**cis-4-Hydroxyproline**

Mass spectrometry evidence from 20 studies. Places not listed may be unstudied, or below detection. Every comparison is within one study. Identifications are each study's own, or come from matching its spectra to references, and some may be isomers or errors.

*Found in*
- liver (Mus musculus) [3 studies]
- blood serum (Mus musculus) [3 studies]
- liver (Homo sapiens) [2 studies]
- latex (Hevea brasiliensis) [1 study]
- urine (Homo sapiens) [1 study]
- blood (Homo sapiens) [1 study]
- blood plasma (Homo sapiens) [1 study]
- neutrophils (Homo sapiens) [1 study]
- primary tumor (Homo sapiens) [1 study]
- metastatic tumor (Homo sapiens) [1 study]
- A549 cells (Homo sapiens) [1 study]
- IMR-90 cells (Homo sapiens) [1 study]
- blood plasma (Macaca mulatta) [1 study]
- skeletal muscle (Mus musculus) [1 study]
- soleus muscle (Mus musculus) [1 study]
- anterior cortex (Mus musculus) [1 study]
- urine (Mus musculus) [1 study]
- embryonic liver (Mus musculus) [1 study]
- blood plasma (Rattus norvegicus) [1 study]

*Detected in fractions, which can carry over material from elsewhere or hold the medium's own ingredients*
- cultured cells, culture medium (Eggerthella lenta) [1 study]

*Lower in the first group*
- Ndufs4 knockout vs wild type, in white quadriceps muscle of male mice aged 45-50 days: 2.2-fold (n=19)
- Ndufs4 knockout vs wild type, in soleus muscle of male mice aged 45-50 days after overnight fasting: 1.9-fold (n=18)
- Ndufs4 knockout vs wild type, in urine of fasted male mice: 5.5-fold (n=25)